**SEC11C Signal peptidase complex catalytic subunit SEC11C, Homo sapiens (entries 1 to 235 of 471)**

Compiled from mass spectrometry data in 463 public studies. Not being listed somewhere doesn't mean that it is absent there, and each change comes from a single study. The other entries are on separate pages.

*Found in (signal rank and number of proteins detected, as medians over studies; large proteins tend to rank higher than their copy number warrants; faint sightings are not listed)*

bone marrow plasma cells  #280 of 4900 (2 studies, 190 to 370)
exocrine pancreas  #360 of 5800 (2 studies, 270 to 440)
TT cells  #640 of 8100 (1 study)
AMO-1 cells  #570 of 5300 (1 study)
pancreas  #510 of 3600 (6 studies, 460 to 3400)
NCI-H929 cells  #910 of 8500 (1 study)
pelvis  #770 of 5400 (1 study)
pancreatic islets  #850 of 5800 (2 studies, 800 to 910)
rectal cancer  #750 of 4000 (1 study)
differentiated neural progenitor cells  #1000 of 5900 (1 study)
vertebra  #1000 of 5700 (1 study)
esophagus  #770 of 3400 (3 studies, 720 to 2800)
nasal mucosa  #880 of 4000 (1 study)
Merkel cell carcinoma xenograft tumor (Homo sapiens with Mus musculus)  #1400 of 11000 (1 study)
duodenum  #540 of 1500 (1 study)
HMy2.C1R cells  #1400 of 7700 (1 study)
MM.1S cells  #1200 of 5600 (8 studies, middle half 800 to 2900)
CD4+ CAR-T cells  #1200 of 5100 (1 study)
tonsil  #1200 of 5000 (1 study)
SW1463 cells  #1500 of 8600 (1 study)
pancreatic tumor  #1400 of 7600 (3 studies, 710 to 1500)
liver spheroids  #1000 of 3700 (2 studies, 1000 to 1100)
CD8+ CAR-T cells  #1400 of 6400 (1 study)
exocrine pancreas parenchyma  #880 of 2500 (1 study)
lung  #1500 of 7300 (4 studies, 1200 to 2500)
skull  #1200 of 4200 (2 studies, 1100 to 1200)
LP-1 cells  #1700 of 8100 (1 study)
RPMI-8226 cells  #1500 of 6200 (2 studies, 520 to 2400)
cultured cancer cells  #1700 of 8300 (1 study)
colon  #1300 of 4300 (8 studies, middle half 1200 to 1700)
colon mucosa  #1300 of 4200 (3 studies, 1100 to 1500)
pelvis bone marrow  #1500 of 5500 (1 study)
bile duct  #1400 of 4600 (1 study)
Mast97 cells  #2000 of 8700 (1 study)
vertebra bone marrow  #1600 of 5400 (1 study)
sperm  #1700 of 6300 (2 studies, 1400 to 2000)
OPM-2 cells  #1900 of 8100 (1 study)
CD8+ T cell clones  #1200 of 2800 (1 study)
patient-derived tumoroids  #1800 of 6600 (1 study)
OMM2.3 cells  #1200 of 3300 (1 study)
CD8+ T cells  #1200 of 2900 (1 study)
MAST109 cells  #2100 of 8700 (1 study)
KCNR cells  #2100 of 8700 (1 study)
Purkinje cells  #1400 of 3400 (1 study)
HEL cells  #1700 of 5500 (1 study)
JJN-3 cells  #2200 of 8400 (1 study)
colorectal tumor  #1900 of 6100 (3 studies, 1800 to 3300)
SK-MEL-2 cells  #1900 of 6600 (1 study)
mature scar  #910 of 1400 (1 study)
A673 cells  #2000 of 6300 (1 study)
gastric tumor stroma  #980 of 1500 (1 study)
soleus muscle  #1900 of 5800 (1 study)
colon goblet cells  #2100 of 6800 (1 study)
prostate tumor orthograft (Homo sapiens with Mus musculus)  #1400 of 3000 (1 study)
stratum corneum  #1500 of 3500 (1 study)
MKN45 cells  #1300 of 2400 (1 study)
hepatocytes  #1600 of 4100 (7 studies, 1300 to 2200)
telencephalic organoids  #2000 of 5900 (1 study)
HepG2 cells  #2200 of 7000 (14 studies, middle half 2000 to 3200)
MCF7-TR cells  #1500 of 3100 (1 study)
thoracic aorta  #2200 of 6800 (1 study)
breast tumor  #2100 of 6700 (1 study)
transplanted colon organoids  #1800 of 4700 (1 study)
OV231 cells  #2200 of 7200 (1 study)
jejunal mucosa  #2100 of 6400 (1 study)
iPSC-derived dopaminergic neurons  #2500 of 8800 (1 study)
primary hepatocytes  #2000 of 5400 (2 studies, 1500 to 2400)
distal colon  #1100 of 1600 (1 study)
iPSC-derived neurons  #2300 of 6900 (5 studies, 1300 to 2900)
lymphoblastoid cells  #1700 of 3600 (2 studies, 1500 to 1800)
colorectal cancer organoids  #2200 of 6200 (1 study)
HL-60 cells  #2000 of 5400 (3 studies, 1200 to 2400)
gastric tumor tissue immune cells  #1100 of 1600 (1 study)
NCI-H660 cells  #2700 of 9500 (1 study)
Ramos cells  #2400 of 6700 (2 studies, 1500 to 3200)
liver  #2000 of 4900 (15 studies, middle half 1800 to 2700)
RCC4 cells  #2300 of 6300 (1 study)
NUGC-4 cells  #1400 of 2300 (1 study)
CD4+ T cells  #2600 of 7700 (2 studies, 1500 to 3700)
cerebral cortex  #2200 of 5500 (1 study)
brain  #2200 of 5500 (2 studies, 1800 to 2500)
SD-1 cells  #2200 of 5700 (1 study)
pancreatic stroma  #2200 of 5300 (1 study)
skin tumor  #2400 of 6500 (1 study)
monocyte-derived macrophages  #2300 of 5700 (6 studies, 1500 to 4700)
neurons  #2300 of 5800 (1 study)
liver metastasis  #2500 of 7000 (1 study)
craniopharyngioma  #1800 of 3600 (1 study)
hepatocyte spheroids  #1700 of 3200 (3 studies, 1300 to 2200)
head and neck squamous cell carcinoma tumor  #2900 of 9200 (1 study)
PEO1 cells  #2400 of 6300 (1 study)
colon organoids  #2700 of 7500 (1 study)
EBC-1 cells  #2600 of 7100 (1 study)
MV4-11 cells  #2600 of 6700 (5 studies, 1100 to 3000)
neural progenitor cells  #2400 of 5700 (1 study)
dentate gyrus  #2200 of 4900 (1 study)
skull bone marrow  #2100 of 4300 (1 study)
synovial membrane  #2700 of 7000 (1 study)
H1944 cells  #1700 of 2700 (1 study)
diffuse intrinsic pontine glioma cells  #1700 of 2600 (1 study)
limbal epithelial stem cells  #2100 of 4100 (1 study)
EA.hy926 cells  #2900 of 7900 (2 studies, 2500 to 3400)
microglia  #2800 of 7200 (1 study)
pancreatic β-like cell spheroids  #1600 of 2400 (1 study)
T cells  #2100 of 4000 (5 studies, 1100 to 2400)
WaGa cells (Homo sapiens with Merkel cell polyomavirus)  #2100 of 4000 (1 study)
breast  #2700 of 6600 (2 studies, 1900 to 3600)
carotid atherosclerotic plaque  #2200 of 4400 (1 study)
Flp-In T-REx 293 cells  #3100 of 8300 (1 study)
urinary bladder  #2300 of 4600 (1 study)
mobilized peripheral blood CD34+ cells  #3200 of 8300 (1 study)
Hs 578T cells  #2600 of 5800 (1 study)
frontal cortex  #2300 of 4100 (1 study)
RKO cells  #3000 of 7100 (4 studies, 1900 to 4900)
SK-BR-3 cells  #2600 of 5600 (1 study)
glioma stem cells  #3300 of 8500 (2 studies, 1400 to 5200)
proximal tubular epithelial cells  #2800 of 6400 (1 study)
pheochromocytoma cells  #2100 of 3600 (1 study)
MEG-01 cells  #3000 of 7300 (2 studies, 2900 to 3200)
articular chondrocytes  #3000 of 7200 (1 study)
PeTa cells  #2100 of 3700 (1 study)
lung tumor  #2400 of 4700 (5 studies, 1300 to 2700)
double-positive cells  #2700 of 5800 (1 study)
iPSC-derived macrophages  #3400 of 9100 (1 study)
olfactory mucosa  #2100 of 3300 (1 study)
intestinal organoid monolayers (Homo sapiens with microbial community)  #2900 of 6300 (1 study)
Jurkat cells  #2900 of 6500 (9 studies, middle half 2500 to 3000)
iPSC-derived midbrain dopaminergic neurons  #3000 of 6800 (2 studies)
3D bone model  #2100 of 3300 (1 study)
22Rv1 cells  #2800 of 6000 (4 studies, 1400 to 3400)
substantia nigra  #2600 of 5000 (2 studies, 2300 to 2800)
PLB-985 cells  #2800 of 5900 (1 study)
iPSC-derived neuronal cells  #3200 of 7600 (1 study)
HepAD38 cells  #2400 of 4400 (1 study)
UPMD2 cells  #2100 of 3200 (1 study)
KMS-34 cells  #2500 of 4700 (1 study)
iPSC-derived endothelial cells  #3100 of 6700 (1 study)
HT-29 cells  #2800 of 5600 (2 studies, 670 to 4900)
skin  #2500 of 4400 (2 studies, 1800 to 3200)
leukemic stem/progenitor cells  #3300 of 7800 (1 study)
melanoma  #2900 of 6100 (2 studies, 2300 to 3600)
keratinocytes  #2500 of 4500 (2 studies, 2300 to 2800)
PL-21 cells  #2900 of 5700 (1 study)
LNCaP cells  #3000 of 6300 (5 studies, 2000 to 3600)
QH cells  #2300 of 3500 (1 study)
DLD-1 cells  #3700 of 9300 (2 studies, 2900 to 4500)
MOLM-13 cells  #3300 of 7600 (2 studies, 2900 to 3800)
prefrontal cortex  #3600 of 8500 (1 study)
colorectal adenoma  #2800 of 5200 (2 studies, 2600 to 3000)
T-ALL cells  #3400 of 7500 (1 study)
COR-L24 cells  #3600 of 8500 (1 study)
T-REx-293 cells  #3700 of 8900 (1 study)
hippocampal graft (Homo sapiens with Mus musculus)  #3400 of 7600 (1 study)
AML cells  #3000 of 5800 (2 studies)
Calu-3 cells  #3400 of 7400 (2 studies, 3200 to 3600)
ileum  #2300 of 3500 (1 study)
N/TERT-1 keratinocytes  #3300 of 6900 (1 study)
A375R cells  #3000 of 5600 (1 study)
SW1990 cells  #3300 of 7000 (1 study)
activated CD4+ T cells  #2400 of 3400 (1 study)
SKM-1 cells  #3100 of 6000 (1 study)
MEL202 R625G-DEG cells  #3600 of 7900 (1 study)
NCI-H1568 cells  #3500 of 7200 (1 study)
WM239A cells  #3500 of 7200 (1 study)
GSC456 glioblastoma stem cells  #3500 of 7000 (1 study)
BLM cells  #3600 of 7700 (1 study)
THP-1 cells  #3300 of 6100 (3 studies, 2900 to 3500)
RC-K8 cells  #3700 of 7800 (1 study)
hepatic stellate cells  #3300 of 6400 (1 study)
ovarian tumor  #3600 of 7700 (2 studies, 3000 to 4300)
HEK293T cells  #3600 of 7400 (11 studies, middle half 3200 to 4600)
cortical organoids  #3100 of 5400 (2 studies, 2700 to 3500)
HCT-15 cells  #3100 of 5400 (1 study)
white matter  #3500 of 6900 (1 study)
valve interstitial cells  #3700 of 7600 (1 study)
SIG-M5 cells  #3300 of 5800 (1 study)
HEK293 cells  #3700 of 7500 (11 studies, middle half 3200 to 4200)
jejunal enterocytes  #3400 of 6200 (1 study)
THP-1 macrophages  #3200 of 5500 (2 studies, 3000 to 3400)
prostate cancer organoids  #3600 of 7100 (1 study)
thyroid gland  #2800 of 4100 (2 studies, 2700 to 2800)
induced neurons  #3800 of 7600 (3 studies, 3100 to 5100)
iPSC-derived cortical neurons  #3000 of 4600 (1 study)
peripheral blood mononuclear cells  #3300 of 5500 (2 studies, 3100 to 3500)
cancer cell lines  #3700 of 6900 (2 studies, 3300 to 4100)
JeKo-1 cells  #3300 of 5500 (1 study)
liver sinusoidal endothelial cells  #3700 of 6800 (1 study)
MCF10A cells  #3800 of 7200 (5 studies, 3100 to 4300)
K562 cells  #3800 of 7300 (9 studies, middle half 3600 to 4500)
KYSE-270 cells  #4100 of 8300 (1 study)
lymphoma cell lines  #4300 of 9100 (1 study)
pancreatic cancer cells  #3800 of 7000 (2 studies, 2900 to 4700)
LPS141 cells  #4100 of 8200 (1 study)
MCF-7 cells  #3800 of 7100 (6 studies, 2200 to 5200)
Ewing sarcoma xenograft tumors (Homo sapiens with Mus musculus)  #3400 of 5600 (1 study)
prostate cancer cells  #4200 of 8400 (2 studies, 3800 to 4600)
SK-N-BE(2) cells  #4000 of 7600 (1 study)
glioblastoma  #4200 of 8300 (2 studies, 2000 to 6400)
MM6 cells  #3600 of 5900 (1 study)
SU.86.86 cells  #4100 of 7900 (1 study)
Calu-3 cells (Homo sapiens with Severe acute respiratory syndrome coronavirus 2)  #4000 of 7400 (3 studies, 3000 to 4600)
OCI-AML2 cells  #3400 of 5200 (2 studies, 3000 to 3700)
PC-3 cells  #3900 of 6900 (5 studies, 2600 to 5000)
kidney  #3800 of 6400 (1 study)
CA1 region of hippocampus  #3400 of 5300 (1 study)
HUVEC-CS cells  #3600 of 5900 (1 study)
cancer-associated fibroblasts  #3700 of 6400 (1 study)
H4 cells  #3400 of 5100 (1 study)
LS174T cells  #3600 of 6000 (1 study)
mammary xenograft tumor (Homo sapiens with Mus musculus)  #4300 of 8300 (1 study)
fibroblasts  #4100 of 7600 (1 study)
germinal vesicle oocytes  #3700 of 6000 (1 study)
Kasumi-1 cells  #3700 of 5900 (1 study)
OVCAR-3 cells  #4400 of 8700 (2 studies, 3000 to 5900)
EOL-1 cells  #3600 of 5900 (1 study)
entorhinal cortex  #3300 of 4800 (1 study)
MDA-MB-231 cells  #4600 of 9300 (5 studies, 2700 to 6600)
MOLT-4 cells  #3700 of 6100 (1 study)
bone marrow mesenchymal stem cells  #4000 of 7100 (1 study)
HCT116 cells  #4100 of 7300 (10 studies, middle half 3800 to 4700)
LS180 cells  #5000 of 11000 (1 study)
osteosarcoma cells  #4000 of 7100 (1 study)
astrocytes (Homo sapiens with Severe acute respiratory syndrome coronavirus 2)  #3600 of 5600 (1 study)
HUVEC  #4200 of 7500 (4 studies, 2700 to 5200)
PSN1 cells  #4500 of 8900 (1 study)
GP2d cells  #3800 of 6200 (1 study)
astrocytes (Homo sapiens with Human immunodeficiency virus 1 with Severe acute respiratory syndrome coronavirus 2)  #3600 of 5600 (1 study)
MIA PaCa-2 cells  #4300 of 7700 (2 studies, 3200 to 5400)
KG-1a cells  #3800 of 6000 (1 study)
OCI-Ly1 cells  #4300 of 7900 (1 study)
Mono-Mac-6 cells  #3800 of 6000 (1 study)
pleura  #3600 of 5500 (1 study)
U1 cells (Homo sapiens with Human immunodeficiency virus 1)  #3900 of 6400 (1 study)
A375 cells  #4400 of 8000 (5 studies, 2800 to 5500)
jejunal enteroids  #4000 of 6700 (1 study)